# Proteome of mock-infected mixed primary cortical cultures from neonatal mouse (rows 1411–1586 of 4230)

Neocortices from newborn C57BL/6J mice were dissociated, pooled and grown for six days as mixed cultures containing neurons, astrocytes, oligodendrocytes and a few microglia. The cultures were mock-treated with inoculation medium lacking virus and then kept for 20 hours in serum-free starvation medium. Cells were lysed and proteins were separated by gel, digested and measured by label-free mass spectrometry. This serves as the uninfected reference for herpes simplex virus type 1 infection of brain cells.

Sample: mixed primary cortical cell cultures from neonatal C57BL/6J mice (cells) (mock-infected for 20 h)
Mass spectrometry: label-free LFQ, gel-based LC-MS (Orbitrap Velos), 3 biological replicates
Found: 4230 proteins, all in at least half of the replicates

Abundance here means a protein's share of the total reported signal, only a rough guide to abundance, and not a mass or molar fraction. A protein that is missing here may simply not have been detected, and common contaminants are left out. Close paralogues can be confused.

1411. U2af1, Splicing factor U2AF 35 kDa subunit [Q9D883]; 61 ppm
1412. Lzic, Protein LZIC [Q8K3C3]; 61 ppm
1413. Hprt1, Hypoxanthine-guanine phosphoribosyltransferase [P00493]; 61 ppm
1414. Sec23b, Protein transport protein Sec23B [Q9D662]; 61 ppm
1415. H1f10, H1 histone family, member X [Q80ZM5]; 61 ppm
1416. Pip4k2b, Phosphatidylinositol 5-phosphate 4-kinase type-2 beta [Q80XI4]; 61 ppm
1417. Hspa1a/Hspa1b, Heat shock 70 kDa protein 1A [Q61696]; 61 ppm
1418. Mcm5, DNA replication licensing factor MCM5 [P49718]; 60 ppm
1419. Lgmn, Legumain [O89017]; 60 ppm
1420. Snx27, Sorting nexin-27 [Q3UHD6]; 60 ppm
1421. Map1lc3a, Microtubule-associated protein 1 light chain 3 alpha [Q91VR7]; 60 ppm
1422. Nqo2, Ribosyldihydronicotinamide dehydrogenase [quinone] [Q9JI75]; 60 ppm
1423. Jup, Junction plakoglobin [Q02257]; 60 ppm
1424. Crat, Carnitine O-acetyltransferase [P47934]; 60 ppm
1425. Gspt1/Gspt2, Eukaryotic peptide chain release factor GTP-binding subunit ERF3A [Q8R050]; 60 ppm
1426. Sf3a2, Splicing factor 3A subunit 2 [Q62203]; 60 ppm
1427. Lrrc57, Leucine-rich repeat-containing protein 57 [Q9D1G5]; 60 ppm
1428. Sdf2, Stromal cell-derived factor 2 [Q9DCT5]; 60 ppm
1429. Golm2, Protein GOLM2 [Q6P2L7]; 60 ppm
1430. Ugt1a6, UDP-glucuronosyltransferase 1A6 [Q64435]; 60 ppm
1431. Adprs, ADP-ribosylhydrolase ARH3 [Q8CG72]; 59 ppm
1432. Map1a, Microtubule-associated protein 1A [Q9QYR6]; 59 ppm
1433. Sart3, Spliceosome associated factor 3, U4/U6 recycling protein [Q9JLI8]; 59 ppm
1434. Cul5, Cullin-5 [Q9D5V5]; 59 ppm
1435. Vps26b, Vacuolar protein sorting-associated protein 26B [Q8C0E2]; 59 ppm
1436. Ass1, Argininosuccinate synthase [P16460]; 59 ppm
1437. Hint2, Adenosine 5'-monophosphoramidase HINT2 [Q9D0S9]; 59 ppm
1438. Slc12a9, Solute carrier family 12 member 9 [Q99MR3]; 59 ppm
1439. Cops7b, COP9 signalosome complex subunit 7b [Q8BV13]; 59 ppm
1440. Tomm70, Mitochondrial import receptor subunit TOM70 [Q9CZW5]; 59 ppm
1441. Fam162a, Protein FAM162A [Q9D6U8]; 59 ppm
1442. Ndrg3, Protein NDRG3 [Q9QYF9]; 59 ppm
1443. Ncald, Neurocalcin-delta [Q91X97]; 59 ppm
1444. Drg1, Developmentally-regulated GTP-binding protein 1 [P32233]; 59 ppm
1445. Bcat1, Branched-chain-amino-acid aminotransferase, cytosolic [P24288]; 59 ppm
1446. Ndufb9, NADH dehydrogenase [ubiquinone] 1 beta subcomplex subunit 9 [Q9CQJ8]; 59 ppm
1447. Gorasp2, Golgi reassembly-stacking protein 2 [Q99JX3]; 58 ppm
1448. Gng12, Guanine nucleotide-binding protein G(I)/G(S)/G(O) subunit gamma-12 [Q9DAS9]; 58 ppm
1449. Slc1a2, Excitatory amino acid transporter 2 [P43006]; 58 ppm
1450. Arpc1a, Actin-related protein 2/3 complex subunit 1A [Q9R0Q6]; 58 ppm
1451. Yes1, Tyrosine-protein kinase Yes [Q04736]; 58 ppm
1452. Arsb, Arylsulfatase B [P50429]; 58 ppm
1453. Dbnl, Drebrin-like protein [Q62418]; 58 ppm
1454. Gcdh, Glutaryl-CoA dehydrogenase, mitochondrial [Q60759]; 58 ppm
1455. Appl1, DCC-interacting protein 13-alpha [Q8K3H0]; 58 ppm
1456. Luc7l, Putative RNA-binding protein Luc7-like 1 [Q9CYI4]; 58 ppm
1457. Srsf10, Serine/arginine-rich splicing factor 10 [Q9R0U0]; 58 ppm
1458. Dap3, Small ribosomal subunit protein mS29 [Q9ER88]; 58 ppm
1459. Tubb4a, Tubulin beta-4A chain [Q9D6F9]; 57 ppm
1460. Apool, MICOS complex subunit Mic27 [Q78IK4]; 57 ppm
1461. Fhl1, Four and a half LIM domains protein 1 [P97447]; 57 ppm
1462. Snrpb2, U2 small nuclear ribonucleoprotein B'' [Q9CQI7]; 57 ppm
1463. Abhd12, Lysophosphatidylserine lipase ABHD12 [Q99LR1]; 57 ppm
1464. Msi2, RNA-binding protein Musashi homolog 2 [Q920Q6]; 57 ppm
1465. Smarcd1, SWI/SNF-related matrix-associated actin-dependent regulator of chromatin subfamily D member 1 [Q61466]; 57 ppm
1466. Nedd8, Ubiquitin-like protein NEDD8 [P29595]; 57 ppm
1467. Rer1, Protein RER1 [Q9CQU3]; 57 ppm
1468. Elp1, Elongator complex protein 1 [Q7TT37]; 57 ppm
1469. Cox6a1, Cytochrome c oxidase subunit 6A1, mitochondrial [P43024]; 57 ppm
1470. Rab5a, Ras-related protein Rab-5A [Q9CQD1]; 57 ppm
1471. Atp8a1, Phospholipid-transporting ATPase IA [P70704]; 57 ppm
1472. H2-D1/H2-Q8/H2-Q7/…, H-2 class I histocompatibility antigen, D-B alpha chain [P01899]; 57 ppm
1473. Wbp2, WW domain-binding protein 2 [P97765]; 57 ppm
1474. Ppp6c, Serine/threonine-protein phosphatase 6 catalytic subunit [Q9CQR6]; 57 ppm
1475. Pin1, Peptidyl-prolyl cis-trans isomerase NIMA-interacting 1 [Q9QUR7]; 57 ppm
1476. Lrrc47, Leucine-rich repeat-containing protein 47 [Q505F5]; 57 ppm
1477. Gria2, Glutamate receptor 2 [P23819]; 56 ppm
1478. Pgap1, GPI inositol-deacylase [Q3UUQ7]; 56 ppm
1479. Ptpn23, Tyrosine-protein phosphatase non-receptor type 23 [Q6PB44]; 56 ppm
1480. Sel1l, Protein sel-1 homolog 1 [Q9Z2G6]; 56 ppm
1481. Lamtor2, Ragulator complex protein LAMTOR2 [Q9JHS3]; 56 ppm
1482. Tpp1, Tripeptidyl-peptidase 1 [O89023]; 56 ppm
1483. Prpf40a, Pre-mRNA-processing factor 40 homolog A [Q9R1C7]; 56 ppm
1484. Cmpk2, UMP-CMP kinase 2, mitochondrial [Q3U5Q7]; 56 ppm
1485. Ahcyl1, S-adenosylhomocysteine hydrolase-like protein 1 [Q80SW1]; 56 ppm
1486. Mat2b, Methionine adenosyltransferase 2 subunit beta [Q99LB6]; 56 ppm
1487. Cstf3, Cleavage stimulation factor subunit 3 [Q99LI7]; 55 ppm
1488. Dync1li2, Cytoplasmic dynein 1 light intermediate chain 2 [Q6PDL0]; 55 ppm
1489. Syne1, Nesprin-1 [Q6ZWR6]; 55 ppm
1490. Snx1, Sorting nexin-1 [Q9WV80]; 55 ppm
1491. Naga, Alpha-N-acetylgalactosaminidase [Q9QWR8]; 55 ppm
1492. Mcts1, Malignant T-cell-amplified sequence 1 [Q9DB27]; 55 ppm
1493. Huwe1, E3 ubiquitin-protein ligase HUWE1 [Q7TMY8]; 55 ppm
1494. Snx6, Sorting nexin-6 [Q6P8X1]; 55 ppm
1495. Naa25, N-alpha-acetyltransferase 25, NatB auxiliary subunit [Q8BWZ3]; 55 ppm
1496. Dpp6, A-type potassium channel modulatory protein DPP6 [Q9Z218]; 55 ppm
1497. Mpc2, Mitochondrial pyruvate carrier 2 [Q9D023]; 55 ppm
1498. Lypla1, Acyl-protein thioesterase 1 [P97823]; 55 ppm
1499. Strn3, Striatin-3 [Q9ERG2]; 55 ppm
1500. Fam234b, Protein FAM234B [Q8BYI8]; 55 ppm
1501. Opa1, Dynamin-like GTPase OPA1, mitochondrial [P58281]; 54 ppm
1502. Ppme1, Protein phosphatase methylesterase 1 [Q8BVQ5]; 54 ppm
1503. Ociad1, OCIA domain-containing protein 1 [Q9CRD0]; 54 ppm
1504. Pmpcb, Mitochondrial-processing peptidase subunit beta [Q9CXT8]; 54 ppm
1505. Drg2, Developmentally-regulated GTP-binding protein 2 [Q9QXB9]; 54 ppm
1506. Smarcb1, SWI/SNF-related matrix-associated actin-dependent regulator of chromatin subfamily B member 1 [Q9Z0H3]; 54 ppm
1507. Nmt1, Glycylpeptide N-tetradecanoyltransferase 1 [O70310]; 54 ppm
1508. Srp72, Signal recognition particle subunit SRP72 [F8VQC1]; 54 ppm
1509. Cmas, N-acylneuraminate cytidylyltransferase [Q99KK2]; 54 ppm
1510. Snw1, SNW domain-containing protein 1 [Q9CSN1]; 54 ppm
1511. Naglu, Alpha-N-acetylglucosaminidase [O88325]; 54 ppm
1512. Grhpr, Glyoxylate reductase/hydroxypyruvate reductase [Q91Z53]; 54 ppm
1513. Eef1a2, Elongation factor 1-alpha 2 [P62631]; 54 ppm
1514. Aimp2, Aminoacyl tRNA synthase complex-interacting multifunctional protein 2 [Q8R010]; 54 ppm
1515. Nkx3-2, Homeobox protein Nkx-3.2 [P97503]; 54 ppm
1516. Ddx46, Probable ATP-dependent RNA helicase DDX46 [Q569Z5]; 54 ppm
1517. Scrn2, Secernin-2 [Q8VCA8]; 53 ppm
1518. Lman2l, VIP36-like protein [P59481]; 53 ppm
1519. Poldip2, Polymerase delta-interacting protein 2 [Q91VA6]; 53 ppm
1520. Hspbp1, Hsp70-binding protein 1 [Q99P31]; 53 ppm
1521. Eif2a, Eukaryotic translation initiation factor 2A [Q8BJW6]; 53 ppm
1522. Eif5, Eukaryotic translation initiation factor 5 [P59325]; 53 ppm
1523. Cyp51a1, Lanosterol 14-alpha demethylase [Q8K0C4]; 53 ppm
1524. Scfd1, Sec1 family domain-containing protein 1 [Q8BRF7]; 53 ppm
1525. Dnajc3, DnaJ homolog subfamily C member 3 [Q91YW3]; 53 ppm
1526. S100a1, Protein S100-A1 [P56565]; 53 ppm
1527. Slc25a20, Mitochondrial carnitine/acylcarnitine carrier protein [Q9Z2Z6]; 53 ppm
1528. Mpst, 3-mercaptopyruvate sulfurtransferase [Q99J99]; 53 ppm
1529. Gde1, Glycerophosphodiester phosphodiesterase 1 [Q9JL56]; 53 ppm
1530. Rpl31, Large ribosomal subunit protein eL31 [P62900]; 53 ppm
1531. Isyna1, Inositol-3-phosphate synthase 1 [Q9JHU9]; 53 ppm
1532. Nploc4, Nuclear protein localization protein 4 homolog [P60670]; 53 ppm
1533. Sardh, Sarcosine dehydrogenase, mitochondrial [Q99LB7]; 53 ppm
1534. Fabp3, Fatty acid-binding protein, heart [P11404]; 53 ppm
1535. Copg2, Coatomer subunit gamma-2 [Q9QXK3]; 53 ppm
1536. Ctsa, Lysosomal protective protein [P16675]; 53 ppm
1537. Rcn2, Reticulocalbin-2 [Q8BP92]; 53 ppm
1538. Rpl24, Large ribosomal subunit protein eL24 [Q8BP67]; 53 ppm
1539. Uba3, NEDD8-activating enzyme E1 catalytic subunit [Q8C878]; 53 ppm
1540. Nmral1, NmrA-like family domain-containing protein 1 [Q8K2T1]; 53 ppm
1541. Nt5c2, Cytosolic purine 5'-nucleotidase [Q3V1L4]; 53 ppm
1542. Nt5c, 5'(3')-deoxyribonucleotidase, cytosolic type [Q9JM14]; 52 ppm
1543. Vps45, Vacuolar protein sorting-associated protein 45 [P97390]; 52 ppm
1544. Rbp1, Retinol-binding protein 1 [Q00915]; 52 ppm
1545. Mta1, Metastasis-associated protein MTA1 [Q8K4B0]; 52 ppm
1546. Dpm1, Dolichol-phosphate mannosyltransferase subunit 1 [O70152]; 52 ppm
1547. Ncln, BOS complex subunit NCLN [Q8VCM8]; 52 ppm
1548. Snx5, Sorting nexin-5 [Q9D8U8]; 52 ppm
1549. Rab5b, Ras-related protein Rab-5B [P61021]; 52 ppm
1550. Tra2a, Transformer-2 protein homolog alpha [Q6PFR5]; 52 ppm
1551. Pdcd5, Programmed cell death protein 5 [P56812]; 52 ppm
1552. Txndc17, Thioredoxin domain-containing protein 17 [Q9CQM5]; 52 ppm
1553. Mrpl21, Large ribosomal subunit protein bL21m [Q9D1N9]; 52 ppm
1554. Rbbp9, Serine hydrolase RBBP9 [O88851]; 52 ppm
1555. Hip1, Huntingtin-interacting protein 1 [Q8VD75]; 51 ppm
1556. Ethe1, Persulfide dioxygenase ETHE1, mitochondrial [Q9DCM0]; 51 ppm
1557. Ncbp1, Nuclear cap-binding protein subunit 1 [Q3UYV9]; 51 ppm
1558. Npl, N-acetylneuraminate lyase [Q9DCJ9]; 51 ppm
1559. Khdrbs3, KH domain-containing, RNA-binding, signal transduction-associated protein 3 [Q9R226]; 51 ppm
1560. Urod, Uroporphyrinogen decarboxylase [P70697]; 51 ppm
1561. Tns3, Tensin-3 [Q5SSZ5]; 51 ppm
1562. Elac2, Zinc phosphodiesterase ELAC protein 2 [Q80Y81]; 51 ppm
1563. Golga3, Golgin subfamily A member 3 [P55937]; 51 ppm
1564. Txnrd2, Thioredoxin reductase 2, mitochondrial [Q9JLT4]; 51 ppm
1565. Cul4b, Cullin-4B [A2A432]; 50 ppm
1566. Prpsap2, Phosphoribosyl pyrophosphate synthase-associated protein 2 [Q8R574]; 50 ppm
1567. Sacm1l, Phosphatidylinositol-3-phosphatase SAC1 [Q9EP69]; 50 ppm
1568. Mff, Mitochondrial fission factor [Q6PCP5]; 50 ppm
1569. Ubl4a, Ubiquitin-like protein 4A [P21126]; 50 ppm
1570. Rnf213, E3 ubiquitin-protein ligase RNF213 [E9Q555]; 50 ppm
1571. Gpam, Glycerol-3-phosphate acyltransferase 1, mitochondrial [Q61586]; 50 ppm
1572. Txn2, Thioredoxin, mitochondrial [P97493]; 50 ppm
1573. Eif2s2, Eukaryotic translation initiation factor 2 subunit 2 [Q99L45]; 50 ppm
1574. Mrpl39, Large ribosomal subunit protein mL39 [Q9JKF7]; 50 ppm
1575. Tmem33, Transmembrane protein 33 [Q9CR67]; 50 ppm
1576. Mtnd1, NADH-ubiquinone oxidoreductase chain 1 [P03888]; 50 ppm
1577. Stx7, Syntaxin-7 [O70439]; 50 ppm
1578. Smarcc1, SWI/SNF complex subunit SMARCC1 [P97496]; 49 ppm
1579. Tmem109, Voltage-gated monoatomic cation channel TMEM109 [Q3UBX0]; 49 ppm
1580. Mrps22, Small ribosomal subunit protein mS22 [Q9CXW2]; 49 ppm
1581. Vac14, Protein VAC14 homolog [Q80WQ2]; 49 ppm
1582. Hsdl2, Hydroxysteroid dehydrogenase-like protein 2 [Q2TPA8]; 49 ppm
1583. Cltb, Clathrin light chain B [Q6IRU5]; 49 ppm
1584. Zfr, Zinc finger RNA-binding protein [O88532]; 49 ppm
1585. Fkbp10, Peptidyl-prolyl cis-trans isomerase FKBP10 [Q61576]; 48 ppm
1586. Mccc1, Methylcrotonoyl-CoA carboxylase subunit alpha, mitochondrial [Q99MR8]; 48 ppm